**TECTA, Alpha-tectorin, Homo sapiens**

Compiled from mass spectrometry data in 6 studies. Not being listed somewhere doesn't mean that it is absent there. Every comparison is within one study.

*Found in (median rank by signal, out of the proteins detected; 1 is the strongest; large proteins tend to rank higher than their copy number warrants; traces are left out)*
interventricular septum; #1400 of 5400 (1 study)
skeletal muscle; #2300 of 5100 (1 study)
HAP1 cells; #4400 of 7100 (1 study)

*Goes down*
human induced pluripotent stem cells 201B7 vs human dermal fibroblasts HDF1388 in culture; iPSC 201B7 vs parental dermal fibroblasts: quantified only in Fibroblasts (n=3)
human iPSC-derived (KOLF2.1J) neurons differentiated for 21 days; HSV-1 (MOI 1, 5 days) vs mock infection: 2.1× (n=3)
human U251 glioblastoma cells under continuous temozolomide treatment; temozolomide for 6 days vs untreated: 4× (n=5)
human U251 glioblastoma cells under continuous temozolomide treatment; temozolomide for 10 days vs untreated: 2.7× (n=5)